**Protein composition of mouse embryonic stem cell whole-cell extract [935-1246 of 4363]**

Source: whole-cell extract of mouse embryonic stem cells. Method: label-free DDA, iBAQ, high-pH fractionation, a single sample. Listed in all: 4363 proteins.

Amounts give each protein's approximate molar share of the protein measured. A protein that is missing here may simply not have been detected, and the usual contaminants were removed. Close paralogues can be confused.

935. Rfc2, Replication factor C subunit 2 [55 ppm]
936. Hspbap1, HSPB1-associated protein 1 [55 ppm]
937. Cdc26, Anaphase-promoting complex subunit CDC26 [54 ppm]
938. Pgd, 6-phosphogluconate dehydrogenase, decarboxylating [54 ppm]
939. Psmd8, 26S proteasome non-ATPase regulatory subunit 8 [54 ppm]
940. Bcat2, Branched-chain-amino-acid aminotransferase, mitochondrial [54 ppm]
941. Eif3l, Eukaryotic translation initiation factor 3 subunit L [54 ppm]
942. Eftud2, 116 kDa U5 small nuclear ribonucleoprotein component [54 ppm]
943. Mrps16, Small ribosomal subunit protein bS16m [54 ppm]
944. Smarcc1, SWI/SNF complex subunit SMARCC1 [54 ppm]
945. Farsb, Phenylalanine--tRNA ligase beta subunit [54 ppm]
946. Aurkaip1, Small ribosomal subunit protein mS38 [54 ppm]
947. Psme2, Proteasome activator complex subunit 2 [54 ppm]
948. Nap1l4, Nucleosome assembly protein 1-like 4 [54 ppm]
949. Uck2, Uridine-cytidine kinase 2 [54 ppm]
950. Dhfr, Dihydrofolate reductase [54 ppm]
951. Npc2, NPC intracellular cholesterol transporter 2 [54 ppm]
952. Gtf2e2, General transcription factor IIE subunit 2 [53 ppm]
953. Efhd2, EF-hand domain-containing protein D2 [53 ppm]
954. Pole4, DNA polymerase epsilon subunit 4 [53 ppm]
955. Washc3, WASH complex subunit 3 [53 ppm]
956. Vps4b, Vacuolar protein sorting-associated protein 4B [53 ppm]
957. Ddx18, ATP-dependent RNA helicase DDX18 [53 ppm]
958. Strap, Serine-threonine kinase receptor-associated protein [53 ppm]
959. Naf1, H/ACA ribonucleoprotein complex non-core subunit NAF1 [52 ppm]
960. Polr1d, DNA-directed RNA polymerases I and III subunit RPAC2 [52 ppm]
961. Abi1, Abl interactor 1 [52 ppm]
962. Rbm8a, RNA-binding protein 8A [52 ppm]
963. Mrpl40, Large ribosomal subunit protein mL40 [52 ppm]
964. Nfya, Nuclear transcription factor Y subunit alpha [52 ppm]
965. Chmp2a, Charged multivesicular body protein 2a [52 ppm]
966. Iars1, Isoleucine--tRNA ligase, cytoplasmic [52 ppm]
967. Ppp2cb, Serine/threonine-protein phosphatase 2A catalytic subunit beta isoform [51 ppm]
968. Asns, Asparagine synthetase [glutamine-hydrolyzing] [51 ppm]
969. Ccdc86, Coiled-coil domain-containing protein 86 [51 ppm]
970. Ppp1r7, Protein phosphatase 1 regulatory subunit 7 [51 ppm]
971. Prorsd1, Prolyl-tRNA synthetase associated domain-containing protein 1 [51 ppm]
972. Psma4, Proteasome subunit alpha type-4 [51 ppm]
973. Eif3d, Eukaryotic translation initiation factor 3 subunit D [51 ppm]
974. Chrac1, Chromatin accessibility complex protein 1 [50 ppm]
975. Mcm6, DNA replication licensing factor MCM6 [50 ppm]
976. Smarce1, SWI/SNF-related matrix-associated actin-dependent regulator of chromatin subfamily E member 1 [50 ppm]
977. Bacc1, BPTF-associated chromatin complex component 1 [50 ppm]
978. Pop7, Ribonuclease P protein subunit p20 [50 ppm]
979. Eif3e, Eukaryotic translation initiation factor 3 subunit E [50 ppm]
980. Lrrc47, Leucine-rich repeat-containing protein 47 [50 ppm]
981. Hsph1, Heat shock protein 105 kDa [50 ppm]
982. Med11, Mediator of RNA polymerase II transcription subunit 11 [50 ppm]
983. Marcksl1, MARCKS-related protein [50 ppm]
984. Actr1a, Alpha-centractin [50 ppm]
985. Rnh1, Ribonuclease inhibitor [50 ppm]
986. Sumf2, Inactive C-alpha-formylglycine-generating enzyme 2 [50 ppm]
987. Hells, Lymphocyte-specific helicase [50 ppm]
988. Zmat2, Zinc finger matrin-type protein 2 [50 ppm]
989. Ppp1cc, Serine/threonine-protein phosphatase PP1-gamma catalytic subunit [50 ppm]
990. Emg1, Ribosomal RNA small subunit methyltransferase NEP1 [50 ppm]
991. Larp4, La-related protein 4 [49 ppm]
992. Mrps2, Small ribosomal subunit protein uS2m [49 ppm]
993. Gspt1, Eukaryotic peptide chain release factor GTP-binding subunit ERF3A [49 ppm]
994. Tomm70, Mitochondrial import receptor subunit TOM70 [49 ppm]
995. Pdcl3, Phosducin-like protein 3 [49 ppm]
996. Fam168a, Protein FAM168A [49 ppm]
997. Rnf7, RING-box protein 2 [49 ppm]
998. Arhgap1, Rho GTPase-activating protein 1 [49 ppm]
999. Kpna4, Importin subunit alpha-3 [49 ppm]
1000. Arpc3, Actin-related protein 2/3 complex subunit 3 [49 ppm]
1001. Lsm1, U6 snRNA-associated Sm-like protein LSm1 [49 ppm]
1002. Cops4, COP9 signalosome complex subunit 4 [49 ppm]
1003. Slc25a3, Solute carrier family 25 member 3 [49 ppm]
1004. Septin2, Septin-2 [49 ppm]
1005. Dlst, Dihydrolipoyllysine-residue succinyltransferase component of 2-oxoglutarate dehydrogenase complex, mitochondrial [49 ppm]
1006. Fh, Fumarate hydratase, mitochondrial [49 ppm]
1007. Dlat, Dihydrolipoyllysine-residue acetyltransferase component of pyruvate dehydrogenase complex, mitochondrial [49 ppm]
1008. Rab7a, Ras-related protein Rab-7a [48 ppm]
1009. Rnaseh2c, Ribonuclease H2 subunit C [48 ppm]
1010. Kctd5, BTB/POZ domain-containing protein KCTD5 [48 ppm]
1011. Psmd5, 26S proteasome non-ATPase regulatory subunit 5 [48 ppm]
1012. Dppa4, Developmental pluripotency-associated protein 4 [48 ppm]
1013. Polr2c, DNA-directed RNA polymerase II subunit RPB3 [48 ppm]
1014. Rab11b/Rab11a, Ras-related protein Rab-11B [48 ppm]
1015. Ndufs6, NADH dehydrogenase [ubiquinone] iron-sulfur protein 6, mitochondrial [48 ppm]
1016. Ddx51, ATP-dependent RNA helicase DDX51 [48 ppm]
1017. Srrm2, Serine/arginine repetitive matrix protein 2 [48 ppm]
1018. Smad2, Mothers against decapentaplegic homolog 2 [48 ppm]
1019. Uchl5, Ubiquitin carboxyl-terminal hydrolase isozyme L5 [47 ppm]
1020. Ensa, Alpha-endosulfine [47 ppm]
1021. Pcmt1, Protein-L-isoaspartate(D-aspartate) O-methyltransferase [47 ppm]
1022. Ppm1g, Protein phosphatase 1G [47 ppm]
1023. Nsun2, RNA cytosine C(5)-methyltransferase NSUN2 [47 ppm]
1024. Ehd1, EH domain-containing protein 1 [47 ppm]
1025. Septin11, Septin-11 [47 ppm]
1026. Tcerg1, Transcription elongation regulator 1 [47 ppm]
1027. Nars1, Asparagine--tRNA ligase, cytoplasmic [47 ppm]
1028. Gmps, GMP synthase [glutamine-hydrolyzing] [46 ppm]
1029. Luc7l, Putative RNA-binding protein Luc7-like 1 [46 ppm]
1030. Mrps26, Small ribosomal subunit protein mS26 [46 ppm]
1031. Ogt, UDP-N-acetylglucosamine--peptide N-acetylglucosaminyltransferase 110 kDa subunit [46 ppm]
1032. Gsto1, Glutathione S-transferase omega-1 [46 ppm]
1033. Arln, Sarcoplasmic/endoplasmic reticulum calcium ATPase regulator ARLN [46 ppm]
1034. Sfr1, Swi5-dependent recombination DNA repair protein 1 homolog [46 ppm]
1035. Rab5a, Ras-related protein Rab-5A [46 ppm]
1036. Polr1c, DNA-directed RNA polymerases I and III subunit RPAC1 [46 ppm]
1037. Aspscr1, Tether containing UBX domain for GLUT4 [46 ppm]
1038. Sars1, Serine--tRNA ligase, cytoplasmic [46 ppm]
1039. Abcf2, ATP-binding cassette sub-family F member 2 [45 ppm]
1040. Mettl27, Methyltransferase like 27 [45 ppm]
1041. Dnmt3l, DNA (cytosine-5)-methyltransferase 3-like [45 ppm]
1042. Qars1, Glutamine--tRNA ligase [45 ppm]
1043. Ddx1, ATP-dependent RNA helicase DDX1 [45 ppm]
1044. Nit2, Omega-amidase NIT2 [45 ppm]
1045. Qrich1, Transcriptional regulator QRICH1 [45 ppm]
1046. Upf1, Regulator of nonsense transcripts 1 [45 ppm]
1047. Prps1, Ribose-phosphate pyrophosphokinase 1 [45 ppm]
1048. Cryz, Quinone oxidoreductase [45 ppm]
1049. Aco2, Aconitate hydratase, mitochondrial [45 ppm]
1050. Ndufa8, NADH dehydrogenase [ubiquinone] 1 alpha subcomplex subunit 8 [45 ppm]
1051. Cdk9, Cyclin-dependent kinase 9 [45 ppm]
1052. Mrpl41, Large ribosomal subunit protein mL41 [45 ppm]
1053. Mrpl27, Large ribosomal subunit protein bL27m [45 ppm]
1054. Glrx5, Glutaredoxin-related protein 5, mitochondrial [45 ppm]
1055. Nqo1, NAD(P)H dehydrogenase [quinone] 1 [44 ppm]
1056. Tnpo1, Transportin-1 [44 ppm]
1057. Supt16h, FACT complex subunit SPT16 [44 ppm]
1058. Srrm1, Serine/arginine repetitive matrix protein 1 [44 ppm]
1059. G3bp2, Ras GTPase-activating protein-binding protein 2 [44 ppm]
1060. Mrpl14, Large ribosomal subunit protein uL14m [44 ppm]
1061. Nampt, Nicotinamide phosphoribosyltransferase [44 ppm]
1062. Cltc, Clathrin heavy chain 1 [44 ppm]
1063. Gpx4, Phospholipid hydroperoxide glutathione peroxidase GPX4 [44 ppm]
1064. Actr1b, Beta-centractin [44 ppm]
1065. Hdac1, Histone deacetylase 1 [44 ppm]
1066. Csnk2a2, Casein kinase II subunit alpha' [44 ppm]
1067. Nufip2, FMR1-interacting protein NUFIP2 [44 ppm]
1068. Uqcrh, Cytochrome b-c1 complex subunit 6, mitochondrial [44 ppm]
1069. Trp53inp1, Tumor protein p53-inducible nuclear protein 1 [44 ppm]
1070. Cndp2, Cytosolic non-specific dipeptidase [43 ppm]
1071. Map4, Microtubule-associated protein 4 [43 ppm]
1072. Eif4g1, Eukaryotic translation initiation factor 4, gamma 1 [43 ppm]
1073. Tmem126a, Transmembrane protein 126A [43 ppm]
1074. Adk, Adenosine kinase [43 ppm]
1075. Tars1, Threonine--tRNA ligase 1, cytoplasmic [43 ppm]
1076. Thop1, Thimet oligopeptidase [42 ppm]
1077. Anln, Anillin [42 ppm]
1078. Uqcrfs1, Cytochrome b-c1 complex subunit Rieske, mitochondrial [42 ppm]
1079. Rcc1, Regulator of chromosome condensation [42 ppm]
1080. Med22, Mediator of RNA polymerase II transcription subunit 22 [42 ppm]
1081. Apip, Methylthioribulose-1-phosphate dehydratase [42 ppm]
1082. Ppp2r2a, Serine/threonine-protein phosphatase 2A 55 kDa regulatory subunit B alpha isoform [42 ppm]
1083. Nans, N-acetylneuraminate-9-phosphate synthase [42 ppm]
1084. Eprs1, Bifunctional glutamate/proline--tRNA ligase [42 ppm]
1085. Gon7, EKC/KEOPS complex subunit GON7 [42 ppm]
1086. Sdhaf2, Succinate dehydrogenase assembly factor 2, mitochondrial [42 ppm]
1087. Mindy3, Ubiquitin carboxyl-terminal hydrolase MINDY-3 [42 ppm]
1088. Pelp1, Proline-, glutamic acid- and leucine-rich protein 1 [42 ppm]
1089. Kpna1, Importin subunit alpha-5 [42 ppm]
1090. Isoc2a, Isochorismatase domain-containing protein 2A [42 ppm]
1091. Tpr, Nucleoprotein TPR [42 ppm]
1092. Brk1, Protein BRICK1 [42 ppm]
1093. Ube2m, NEDD8-conjugating enzyme Ubc12 [42 ppm]
1094. Mad2l1, Mitotic spindle assembly checkpoint protein MAD2A [41 ppm]
1095. Ddx20, Probable ATP-dependent RNA helicase DDX20 [41 ppm]
1096. Ythdf1, YTH domain-containing family protein 1 [41 ppm]
1097. Upp1, Uridine phosphorylase 1 [41 ppm]
1098. Pacsin2, Protein kinase C and casein kinase substrate in neurons protein 2 [41 ppm]
1099. Dnpep, Aspartyl aminopeptidase [41 ppm]
1100. Mta2, Metastasis-associated protein MTA2 [41 ppm]
1101. Calr, Calreticulin [41 ppm]
1102. Mbd3, Methyl-CpG-binding domain protein 3 [41 ppm]
1103. Rab18, Ras-related protein Rab-18 [41 ppm]
1104. Vapb, Vesicle-associated membrane protein-associated protein B [40 ppm]
1105. Sec22b, Vesicle-trafficking protein SEC22b [40 ppm]
1106. Glul, Glutamine synthetase [40 ppm]
1107. Dtymk, Thymidylate kinase [40 ppm]
1108. Psmc3ip, Homologous-pairing protein 2 homolog [40 ppm]
1109. Prpf38a, Pre-mRNA-splicing factor 38A [40 ppm]
1110. Ccnb2, G2/mitotic-specific cyclin-B2 [40 ppm]
1111. Ubqln1, Ubiquilin-1 [40 ppm]
1112. Prpsap2, Phosphoribosyl pyrophosphate synthase-associated protein 2 [40 ppm]
1113. Fscn1, Fascin [40 ppm]
1114. Tpx2, Targeting protein for Xklp2 [40 ppm]
1115. Senp3, Sentrin-specific protease 3 [40 ppm]
1116. Cul2, Cullin-2 [40 ppm]
1117. Cycs, Cytochrome c, somatic [40 ppm]
1118. Supt5h, Transcription elongation factor SPT5 [40 ppm]
1119. Get4, Golgi to ER traffic protein 4 homolog [40 ppm]
1120. Cisd1, CDGSH iron-sulfur domain-containing protein 1 [40 ppm]
1121. Bclaf1, Bcl-2-associated transcription factor 1 [39 ppm]
1122. Aamp, Angio-associated migratory cell protein [39 ppm]
1123. Ifitm2, Interferon-induced transmembrane protein 2 [39 ppm]
1124. Sh3gl1, Endophilin-A2 [39 ppm]
1125. Ap2m1, AP-2 complex subunit mu [39 ppm]
1126. Idh3a, Isocitrate dehydrogenase [NAD] subunit alpha, mitochondrial [39 ppm]
1127. Ctbp2, C-terminal-binding protein 2 [39 ppm]
1128. Znf622, Cytoplasmic 60S subunit biogenesis factor ZNF622 [39 ppm]
1129. Ddb1, DNA damage-binding protein 1 [39 ppm]
1130. Atp6v1a, V-type proton ATPase catalytic subunit A [39 ppm]
1131. Coro1c, Coronin-1C [38 ppm]
1132. Fbxo15, F-box only protein 15 [38 ppm]
1133. Hcfc1, Host cell factor 1 [38 ppm]
1134. Yars, Tyrosine--tRNA ligase [38 ppm]
1135. Nup85, Nuclear pore complex protein Nup85 [38 ppm]
1136. Pdcd2, Programmed cell death protein 2 [38 ppm]
1137. Cfl2, Cofilin-2 [38 ppm]
1138. Otub1, Ubiquitin thioesterase OTUB1 [38 ppm]
1139. Bub3, Mitotic checkpoint protein BUB3 [38 ppm]
1140. Ints12, Integrator complex subunit 12 [38 ppm]
1141. Tjp2, Tight junction protein 2 [38 ppm]
1142. Ddx19a, ATP-dependent RNA helicase DDX19A [38 ppm]
1143. Srpk1, SRSF protein kinase 1 [38 ppm]
1144. Eif4e, Eukaryotic translation initiation factor 4E [38 ppm]
1145. Ak1, Adenylate kinase isoenzyme 1 [38 ppm]
1146. Hdlbp, Vigilin [37 ppm]
1147. Lamtor3, Ragulator complex protein LAMTOR3 [37 ppm]
1148. Prune1, Exopolyphosphatase PRUNE1 [37 ppm]
1149. Faf1, FAS-associated factor 1 [37 ppm]
1150. Nbdy, Negative regulator of P-body association [37 ppm]
1151. Son, Protein SON [37 ppm]
1152. Fkbp8, Peptidyl-prolyl cis-trans isomerase FKBP8 [37 ppm]
1153. Cops8, COP9 signalosome complex subunit 8 [37 ppm]
1154. Sra1, Steroid receptor RNA activator 1 [37 ppm]
1155. Rnf2, E3 ubiquitin-protein ligase RING2 [37 ppm]
1156. Dctd, Deoxycytidylate deaminase [37 ppm]
1157. Glipr2, Golgi-associated plant pathogenesis-related protein 1 [37 ppm]
1158. Tardbp, TAR DNA-binding protein 43 [37 ppm]
1159. Morf4l2, Mortality factor 4-like protein 2 [37 ppm]
1160. Thumpd1, THUMP domain-containing protein 1 [37 ppm]
1161. Tpm4, Tropomyosin alpha-4 chain [37 ppm]
1162. Rrs1, Ribosome biogenesis regulatory protein homolog [37 ppm]
1163. Rbm42, RNA-binding protein 42 [37 ppm]
1164. Macroh2a1, Core histone macro-H2A.1 [37 ppm]
1165. Ftsj3, pre-rRNA 2'-O-ribose RNA methyltransferase FTSJ3 [37 ppm]
1166. Txnl4a, Thioredoxin-like protein 4A [36 ppm]
1167. Tom1, Target of Myb1 membrane trafficking protein [36 ppm]
1168. Map2k4, Dual specificity mitogen-activated protein kinase kinase 4 [36 ppm]
1169. Cwc27, Spliceosome-associated protein CWC27 homolog [36 ppm]
1170. Wdr1, WD repeat-containing protein 1 [36 ppm]
1171. Ipo7, Importin-7 [36 ppm]
1172. Ubl4a, Ubiquitin-like protein 4A [36 ppm]
1173. Trp53rkb, non-specific serine/threonine protein kinase [36 ppm]
1174. Rheb, GTP-binding protein Rheb [36 ppm]
1175. Ccnb1, G2/mitotic-specific cyclin-B1 [36 ppm]
1176. Psmd2, 26S proteasome non-ATPase regulatory subunit 2 [36 ppm]
1177. RTRAF, RNA transcription, translation and transport factor protein [36 ppm]
1178. Akr1b8, Aldose reductase-related protein 2 [36 ppm]
1179. Ifitm3, Interferon-induced transmembrane protein 3 [36 ppm]
1180. H1f10, H1 histone family, member X [36 ppm]
1181. Gosr1, Golgi SNAP receptor complex member 1 [36 ppm]
1182. Mapre1, Microtubule-associated protein RP/EB family member 1 [35 ppm]
1183. Capg, Macrophage-capping protein [35 ppm]
1184. Larp1, La-related protein 1 [35 ppm]
1185. Llph, Protein LLP homolog [35 ppm]
1186. Mcts1, Malignant T-cell-amplified sequence 1 [35 ppm]
1187. Crip1, Cysteine-rich protein 1 [35 ppm]
1188. Ndufa12, NADH dehydrogenase [ubiquinone] 1 alpha subcomplex subunit 12 [35 ppm]
1189. Ak4, Adenylate kinase 4, mitochondrial [35 ppm]
1190. Hirip3, HIRA-interacting protein 3 [35 ppm]
1191. Drg1, Developmentally-regulated GTP-binding protein 1 [35 ppm]
1192. Pphln1, Periphilin-1 [35 ppm]
1193. Q3U6N9, UPF0488 protein C8orf33 homolog [35 ppm]
1194. Gatad2b, Transcriptional repressor p66-beta [35 ppm]
1195. Capns1, Calpain small subunit 1 [35 ppm]
1196. Sdha, Succinate dehydrogenase [ubiquinone] flavoprotein subunit, mitochondrial [35 ppm]
1197. Gmnn, Geminin [35 ppm]
1198. Kif5b, Kinesin-1 heavy chain [35 ppm]
1199. Pam16, Mitochondrial import inner membrane translocase subunit TIM16 [35 ppm]
1200. Mzt2, Mitotic-spindle organizing protein 2 [35 ppm]
1201. Srp72, Signal recognition particle subunit SRP72 [35 ppm]
1202. Lta4h, Leukotriene A-4 hydrolase [35 ppm]
1203. Mnat1, CDK-activating kinase assembly factor MAT1 [34 ppm]
1204. Adsl, Adenylosuccinate lyase [34 ppm]
1205. Nup107, Nuclear pore complex protein Nup107 [34 ppm]
1206. Scaf4, SR-related and CTD-associated factor 4 [34 ppm]
1207. Eif3c, Eukaryotic translation initiation factor 3 subunit C [34 ppm]
1208. Gclm, Glutamate--cysteine ligase regulatory subunit [34 ppm]
1209. Map2k1, Dual specificity mitogen-activated protein kinase kinase 1 [34 ppm]
1210. Tecr, Very-long-chain enoyl-CoA reductase [34 ppm]
1211. Tomm40, Mitochondrial import receptor subunit TOM40 homolog [34 ppm]
1212. Pnn, Pinin [34 ppm]
1213. Yrdc, Threonylcarbamoyl-AMP synthase [34 ppm]
1214. Zranb2, Zinc finger Ran-binding domain-containing protein 2 [34 ppm]
1215. Ppp6c, Serine/threonine-protein phosphatase 6 catalytic subunit [34 ppm]
1216. Med21, Mediator of RNA polymerase II transcription subunit 21 [34 ppm]
1217. Cebpzos, Protein CEBPZOS [34 ppm]
1218. Septin9, Septin-9 [34 ppm]
1219. Lsm7, U6 snRNA-associated Sm-like protein LSm7 [34 ppm]
1220. Yars1, Tyrosine--tRNA ligase, cytoplasmic [34 ppm]
1221. Gps1, COP9 signalosome complex subunit 1 [34 ppm]
1222. Dctn2, Dynactin subunit 2 [34 ppm]
1223. Vars1, Valine--tRNA ligase [33 ppm]
1224. Brix1, Ribosome biogenesis protein BRX1 homolog [33 ppm]
1225. Arpc5, Actin-related protein 2/3 complex subunit 5 [33 ppm]
1226. Cyb5r3, NADH-cytochrome b5 reductase 3 [33 ppm]
1227. Yap1, Transcriptional coactivator YAP1 [33 ppm]
1228. Cirbp, Cold-inducible RNA-binding protein [33 ppm]
1229. Eras, GTPase ERas [33 ppm]
1230. Gps2, G protein pathway suppressor 2 [33 ppm]
1231. Rae1, mRNA export factor [33 ppm]
1232. Phox2b, Paired mesoderm homeobox protein 2B [33 ppm]
1233. Tial1, Nucleolysin TIAR [33 ppm]
1234. Anxa6, Annexin [33 ppm]
1235. Hdgf, Hepatoma-derived growth factor [33 ppm]
1236. Nsa2, Ribosome biogenesis protein NSA2 homolog [33 ppm]
1237. Ubqln2, Ubiquilin-2 [33 ppm]
1238. Utp18, U3 small nucleolar RNA-associated protein 18 homolog [33 ppm]
1239. Cnot11, CCR4-NOT transcription complex subunit 11 [33 ppm]
1240. Napg, Gamma-soluble NSF attachment protein [33 ppm]
1241. Sqstm1, Sequestosome-1 [33 ppm]
1242. Rif1, Telomere-associated protein RIF1 [33 ppm]
1243. Cdkn2aipnl, CDKN2AIP N-terminal-like protein [33 ppm]
1244. Hdgfl2, Hepatoma-derived growth factor-related protein 2 [33 ppm]
1245. Lsm14b, Protein LSM14 homolog B [33 ppm]
1246. Far1, Fatty acyl-CoA reductase 1 [32 ppm]